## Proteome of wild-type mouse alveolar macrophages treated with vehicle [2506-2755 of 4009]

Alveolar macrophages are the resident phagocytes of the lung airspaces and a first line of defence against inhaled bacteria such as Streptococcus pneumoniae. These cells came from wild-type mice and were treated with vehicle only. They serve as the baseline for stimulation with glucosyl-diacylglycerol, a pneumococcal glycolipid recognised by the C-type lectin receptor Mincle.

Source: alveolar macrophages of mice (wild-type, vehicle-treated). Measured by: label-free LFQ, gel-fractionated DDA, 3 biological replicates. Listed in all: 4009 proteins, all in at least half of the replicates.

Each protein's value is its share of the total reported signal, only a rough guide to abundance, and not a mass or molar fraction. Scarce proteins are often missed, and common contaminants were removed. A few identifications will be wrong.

gene	name	amount (ppm)	seen_in
Slc36a1	Proton-coupled amino acid transporter 1	12	3/3
Gk	Glycerol kinase	12	3/3
Ptges2	Prostaglandin E synthase 2	12	3/3
Micos13	MICOS complex subunit MIC13	12	3/3
Psip1	PC4 and SFRS1-interacting protein	12	3/3
Wipf1	WAS/WASL-interacting protein family member 1	12	3/3
Pc	Pyruvate carboxylase, mitochondrial	12	2/3
Armc10	Armadillo repeat-containing protein 10	12	3/3
Gstz1	Maleylacetoacetate isomerase	12	3/3
Rad23b	UV excision repair protein RAD23 homolog B	12	3/3
Yif1b	Protein YIF1B	12	3/3
Epn1	Epsin-1	12	3/3
Hnrnpa3	Heterogeneous nuclear ribonucleoprotein A3	12	3/3
Prmt5	Protein arginine N-methyltransferase 5	12	3/3
Snx18	Sorting nexin-18	12	3/3
Macroh2a1	Core histone macro-H2A.1	12	3/3
Poldip3	Polymerase delta-interacting protein 3	12	3/3
Tmem192	Transmembrane protein 192	12	3/3
Tra2a	Transformer-2 protein homolog alpha	12	3/3
Chkb	Choline/ethanolamine kinase	12	3/3
Osbpl11	Oxysterol-binding protein-related protein 11	12	3/3
Ptp4a2	Protein tyrosine phosphatase type IVA 2	12	3/3
Itsn2	Intersectin-2	12	3/3
Tifa	TRAF-interacting protein with FHA domain-containing protein A	12	2/3
Hspa14	Heat shock 70 kDa protein 14	12	3/3
Exosc10	Exosome complex component 10	12	3/3
Hnrnpc	Heterogeneous nuclear ribonucleoproteins C1/C2	12	3/3
Cetn2	Centrin-2	12	3/3
Vps36	Vacuolar protein-sorting-associated protein 36	12	3/3
Hnrnpdl	Heterogeneous nuclear ribonucleoprotein D-like	12	3/3
Xpo5	Exportin-5	12	3/3
Irgm1	Immunity-related GTPase family M protein 1	12	3/3
Afap1	Actin filament-associated protein 1	11	3/3
Ppp1r12b	Protein phosphatase 1 regulatory subunit 12B	11	3/3
Prune2	Protein prune homolog 2	11	3/3
Nkiras2	NF-kappa-B inhibitor-interacting Ras-like protein 2	11	3/3
Golga5	Golgin subfamily A member 5	11	3/3
Agmo	Alkylglycerol monooxygenase	11	2/3
Lin7c/Lin7a	Protein lin-7 homolog C	11	3/3
Prps2	Ribose-phosphate pyrophosphokinase 2	11	3/3
Setd3	Actin-histidine N-methyltransferase	11	3/3
Cln3	Battenin	11	3/3
S100a1	Protein S100-A1	11	3/3
Syap1	Synapse-associated protein 1	11	3/3
Herc4	Probable E3 ubiquitin-protein ligase HERC4	11	3/3
Pdcl3	Phosducin-like protein 3	11	3/3
Crnkl1	Crooked neck-like protein 1	11	3/3
Mapre3	Microtubule-associated protein RP/EB family member 3	11	3/3
Mrps22	Small ribosomal subunit protein mS22	11	3/3
Ube4a	Ubiquitin conjugation factor E4 A	11	3/3
Psmg1	Proteasome assembly chaperone 1	11	3/3
Chmp1b1	Charged multivesicular body protein 1B1	11	3/3
Ptrhd1	Putative peptidyl-tRNA hydrolase PTRHD1	11	3/3
Nit1	Deaminated glutathione amidase	11	3/3
Timm13	Mitochondrial import inner membrane translocase subunit Tim13	11	3/3
Cmc1	COX assembly mitochondrial protein homolog	11	3/3
Lrch4	Leucine-rich repeat and calponin homology domain-containing protein 4	11	2/3
Zc3h15	Zinc finger CCCH domain-containing protein 15	11	3/3
Atad1	Outer mitochondrial transmembrane helix translocase	11	3/3
Tuba1c	Tubulin alpha-1C chain	11	3/3
Pxn	Paxillin	11	3/3
Dpm3	Dolichol-phosphate mannosyltransferase subunit 3	11	3/3
Agk	Acylglycerol kinase, mitochondrial	11	3/3
Larp4b	La-related protein 4B	11	3/3
Bdh1	D-beta-hydroxybutyrate dehydrogenase, mitochondrial	11	3/3
Mpi	Mannose-6-phosphate isomerase	11	3/3
Rab11fip1	Rab11 family-interacting protein 1	11	3/3
Wdr12	Ribosome biogenesis protein WDR12	11	3/3
Efl1	Elongation factor-like GTPase 1	11	3/3
Ogt	UDP-N-acetylglucosamine--peptide N-acetylglucosaminyltransferase 110 kDa subunit	11	3/3
Arrb1	Beta-arrestin-1	11	3/3
Cst3	Cystatin-C	11	3/3
Pam16	Mitochondrial import inner membrane translocase subunit TIM16	11	3/3
Acyp1	Acylphosphatase-1	11	3/3
Bclaf1	Bcl-2-associated transcription factor 1	11	2/3
Frmd4a	FERM domain-containing protein 4A	11	3/3
Dis3l2	DIS3-like exonuclease 2	11	3/3
Cdk5rap3	CDK5 regulatory subunit-associated protein 3	11	3/3
Ppme1	Protein phosphatase methylesterase 1	11	3/3
Nras	GTPase NRas	11	3/3
Nek7	Serine/threonine-protein kinase Nek7	11	3/3
Abca3	Phospholipid-transporting ATPase ABCA3	11	3/3
Rab3gap1	Rab3 GTPase-activating protein catalytic subunit	11	3/3
Nemf	Ribosome quality control complex subunit NEMF	11	3/3
Zw10	Centromere/kinetochore protein zw10 homolog	11	3/3
Tubb3	Tubulin beta-3 chain	11	3/3
Chmp3	Charged multivesicular body protein 3	11	3/3
Pcbp2	Poly(rC)-binding protein 2	11	3/3
Dguok	Deoxyguanosine kinase, mitochondrial	11	3/3
Htra2	Serine protease HTRA2, mitochondrial	11	3/3
Mix23	Protein MIX23	11	3/3
Mcur1	Mitochondrial calcium uniporter regulator 1	11	3/3
Mapre2	Microtubule-associated protein RP/EB family member 2	11	3/3
Pirb	Paired immunoglobulin-like receptor B	11	3/3
Ttc39b	Tetratricopeptide repeat protein 39B	11	3/3
Rrm1	Ribonucleoside-diphosphate reductase large subunit	11	3/3
Lemd3	Inner nuclear membrane protein Man1	11	3/3
Fuca1	Tissue alpha-L-fucosidase	11	3/3
Rgs14	Regulator of G-protein signaling 14	11	3/3
Tst	Thiosulfate sulfurtransferase	11	3/3
Itih3	Inter-alpha-trypsin inhibitor heavy chain H3	11	2/3
Nop2	28S rRNA (cytosine-C(5))-methyltransferase	11	3/3
Dynll1	Dynein light chain 1, cytoplasmic	11	3/3
Trappc9	Trafficking protein particle complex subunit 9	11	3/3
Slc38a2	Sodium-coupled neutral amino acid symporter 2	11	3/3
Coasy	Bifunctional coenzyme A synthase	11	3/3
Strn4	Striatin-4	10	3/3
Idua	Alpha-L-iduronidase	10	3/3
Fam3c	Protein FAM3C	10	3/3
Arl3	ADP-ribosylation factor-like protein 3	10	3/3
Adi1	Acireductone dioxygenase	10	3/3
Ppp4r1	Serine/threonine-protein phosphatase 4 regulatory subunit 1	10	3/3
Dctn6	Dynactin subunit 6	10	3/3
Ppox	Protoporphyrinogen oxidase	10	3/3
Cggbp1	CGG triplet repeat-binding protein 1	10	3/3
Bop1	Ribosome biogenesis protein BOP1	10	3/3
Chrac1	Chromatin accessibility complex protein 1	10	3/3
Alas1	5-aminolevulinate synthase, non-specific, mitochondrial	10	3/3
Ddx47	Probable ATP-dependent RNA helicase DDX47	10	3/3
Zc3h11a	Zinc finger CCCH domain-containing protein 11A	10	3/3
Chtop	Chromatin target of PRMT1 protein	10	3/3
Cul2	Cullin-2	10	3/3
Apaf1	Apoptotic protease-activating factor 1	10	3/3
Nmral1	NmrA-like family domain-containing protein 1	10	3/3
Cmtr1	Cap-specific mRNA (nucleoside-2'-O-)-methyltransferase 1	10	3/3
Prrc2c	Protein PRRC2C	10	3/3
Nup88	Nuclear pore complex protein Nup88	10	3/3
Prrc1	Protein PRRC1	10	3/3
Smc2	Structural maintenance of chromosomes protein 2	10	3/3
Mfsd10	Major facilitator superfamily domain-containing protein 10	10	3/3
Fam177a1	Protein FAM177A1	10	3/3
Dtymk	Thymidylate kinase	10	3/3
Gls	Glutaminase kidney isoform, mitochondrial	10	3/3
Irak4	Interleukin-1 receptor-associated kinase 4	10	3/3
Ubr5	E3 ubiquitin-protein ligase UBR5	10	3/3
Sting1	Stimulator of interferon genes protein	10	3/3
Fnta	Protein farnesyltransferase/geranylgeranyltransferase type-1 subunit alpha	10	3/3
Thoc1	THO complex subunit 1	10	3/3
Ltn1	E3 ubiquitin-protein ligase listerin	10	3/3
Ppp1r12a	Protein phosphatase 1 regulatory subunit 12A	10	3/3
Plekhf2	Pleckstrin homology domain-containing family F member 2	10	3/3
Bloc1s2	Biogenesis of lysosome-related organelles complex 1 subunit 2	10	3/3
Ucp3	Putative mitochondrial transporter UCP3	10	3/3
Arhgef7	Rho guanine nucleotide exchange factor 7	10	3/3
Cav2	Caveolin-2	10	3/3
Mrto4	mRNA turnover protein 4 homolog	10	3/3
Dtx3l	E3 ubiquitin-protein ligase DTX3L	10	3/3
Cpsf7	Cleavage and polyadenylation specificity factor subunit 7	10	3/3
Golga2	Golgin subfamily A member 2	10	3/3
Vwa8	von Willebrand factor A domain-containing protein 8	10	3/3
Tspan14	Tetraspanin-14	10	3/3
Dusp23	Dual specificity protein phosphatase 23	9.9	3/3
Nudt3	Diphosphoinositol polyphosphate phosphohydrolase 1	9.9	3/3
Malt1	Mucosa-associated lymphoid tissue lymphoma translocation protein 1 homolog	9.9	3/3
Abcb6	ATP-binding cassette sub-family B member 6	9.9	2/3
Stx3	Syntaxin-3	9.9	3/3
Igbp1	Immunoglobulin-binding protein 1	9.9	3/3
Ndufaf2	NADH dehydrogenase [ubiquinone] 1 alpha subcomplex assembly factor 2	9.9	3/3
Ppp1r14b	Protein phosphatase 1 regulatory subunit 14B	9.9	3/3
Plod1	Procollagen-lysine,2-oxoglutarate 5-dioxygenase 1	9.9	3/3
Nagpa	N-acetylglucosamine-1-phosphodiester alpha-N-acetylglucosaminidase	9.9	3/3
Sec13	Protein SEC13 homolog	9.9	3/3
Mrpl20	Large ribosomal subunit protein bL20m	9.8	3/3
Cracd	Capping protein-inhibiting regulator of actin dynamics	9.8	2/3
Ganab	Neutral alpha-glucosidase AB	9.8	3/3
Golga3	Golgin subfamily A member 3	9.8	3/3
Tfip11	Tuftelin-interacting protein 11	9.8	2/3
Psph	Phosphoserine phosphatase	9.8	3/3
Rab24	Ras-related protein Rab-24	9.8	3/3
Afdn	Afadin	9.8	2/3
Mtr	Methionine synthase	9.8	3/3
Rnaseh2a	Ribonuclease H2 subunit A	9.8	3/3
Slc16a3	Monocarboxylate transporter 4	9.8	3/3
Ly9	T-lymphocyte surface antigen Ly-9	9.8	3/3
Ddx41	Probable ATP-dependent RNA helicase DDX41	9.8	2/3
Rasa3	Ras GTPase-activating protein 3	9.7	3/3
Rbbp9	Serine hydrolase RBBP9	9.7	3/3
Lamtor5	Ragulator complex protein LAMTOR5	9.7	3/3
Tprkb	EKC/KEOPS complex subunit Tprkb	9.7	3/3
Prune1	Exopolyphosphatase PRUNE1	9.7	3/3
Ncbp2	Nuclear cap-binding protein subunit 2	9.7	3/3
Ndufb11	NADH dehydrogenase [ubiquinone] 1 beta subcomplex subunit 11, mitochondrial	9.6	3/3
Rmdn3	Regulator of microtubule dynamics protein 3	9.6	3/3
Gpat3	Glycerol-3-phosphate acyltransferase 3	9.6	3/3
Xpot	Exportin-T	9.6	3/3
Emc10	ER membrane protein complex subunit 10	9.6	3/3
Nit2	Omega-amidase NIT2	9.6	3/3
Lztfl1	Leucine zipper transcription factor-like protein 1	9.6	3/3
Rae1	mRNA export factor	9.6	3/3
Gde1	Glycerophosphodiester phosphodiesterase 1	9.6	3/3
Otulinl	Inactive ubiquitin thioesterase OTULINL	9.6	3/3
Coro2a	Coronin-2A	9.6	3/3
Sf3b5	Splicing factor 3B subunit 5	9.5	3/3
Spag9	C-Jun-amino-terminal kinase-interacting protein 4	9.5	3/3
Ssh3	Protein phosphatase Slingshot homolog 3	9.5	3/3
Nisch	Nischarin	9.5	3/3
Mrpl22	Large ribosomal subunit protein uL22m	9.5	3/3
Ppt2	Lysosomal thioesterase PPT2	9.5	3/3
Mgat1	Alpha-1,3-mannosyl-glycoprotein 2-beta-N-acetylglucosaminyltransferase	9.4	3/3
Ifi204	Interferon-activable protein 204	9.4	3/3
Wdr5	WD repeat-containing protein 5	9.4	3/3
Anapc1	Anaphase-promoting complex subunit 1	9.4	3/3
Ralgapa1	Ral GTPase-activating protein subunit alpha-1	9.4	3/3
Mrpl50	Large ribosomal subunit protein mL50	9.4	3/3
Cops7a	COP9 signalosome complex subunit 7a	9.4	3/3
Prkar1a	cAMP-dependent protein kinase type I-alpha regulatory subunit	9.4	3/3
Stard3	StAR-related lipid transfer protein 3	9.4	3/3
Eml3	Echinoderm microtubule-associated protein-like 3	9.4	3/3
Cd274	Programmed cell death 1 ligand 1	9.4	3/3
Trir	Telomerase RNA component interacting RNase	9.4	2/3
Strn3	Striatin-3	9.4	3/3
Borcs5	BLOC-1-related complex subunit 5	9.4	3/3
Hmgn5	High mobility group nucleosome-binding domain-containing protein 5	9.4	3/3
Prkch	Protein kinase C eta type	9.3	3/3
Nadk	NAD kinase	9.3	3/3
Wnk1	Serine/threonine-protein kinase WNK1	9.3	3/3
Pfkfb4	6-phosphofructo-2-kinase/fructose-2,6-bisphosphatase 4	9.3	3/3
Cd22	B-cell receptor CD22	9.3	3/3
Tmem41a	Transmembrane protein 41A	9.3	2/3
Bckdhb	2-oxoisovalerate dehydrogenase subunit beta, mitochondrial	9.3	3/3
Lrp1b	Low-density lipoprotein receptor-related protein 1B	9.3	3/3
Tor1a	Torsin-1A	9.3	3/3
Ganc	Neutral alpha-glucosidase C	9.2	3/3
Fam114a2	Protein FAM114A2	9.2	3/3
Trex1	Three-prime repair exonuclease 1	9.2	3/3
Lrrk1	Leucine-rich repeat serine/threonine-protein kinase 1	9.2	3/3
Lemd2	LEM domain-containing protein 2	9.2	3/3
Macrod1	ADP-ribose glycohydrolase MACROD1	9.2	3/3
Polr2c	DNA-directed RNA polymerase II subunit RPB3	9.2	3/3
Eif2b5	Translation initiation factor eIF2B subunit epsilon	9.1	3/3
Trmt2a	tRNA (uracil-5-)-methyltransferase homolog A	9.1	3/3
Ptp4a1	Protein tyrosine phosphatase type IVA 1	9.1	3/3
Peds1	Plasmanylethanolamine desaturase 1	9.1	3/3
Tpk1	Thiamine pyrophosphokinase 1	9.1	3/3
Crip2	Cysteine-rich protein 2	9.1	3/3
Ints3	Integrator complex subunit 3	9.1	3/3
Shoc2	Leucine-rich repeat protein SHOC-2	9.1	3/3
Uckl1	Uridine-cytidine kinase-like 1	9	3/3
Nup62	Nuclear pore glycoprotein p62	9	3/3
Eps8	Epidermal growth factor receptor kinase substrate 8	9	3/3
Ube2d3/Ube2d2	Ubiquitin-conjugating enzyme E2 D3	9	3/3
Specc1	Cytospin-B	9	3/3
S100a13	Protein S100-A13	9	3/3
Git1	ARF GTPase-activating protein GIT1	9	3/3
Pelp1	Proline-, glutamic acid- and leucine-rich protein 1	9	3/3
Atg5	Autophagy protein 5	9	3/3
Sidt2	SID1 transmembrane family member 2	9	3/3
Mocs1	Molybdenum cofactor biosynthesis protein 1	9	3/3
Prpf3	U4/U6 small nuclear ribonucleoprotein Prp3	9	3/3
Uba3	NEDD8-activating enzyme E1 catalytic subunit	9	3/3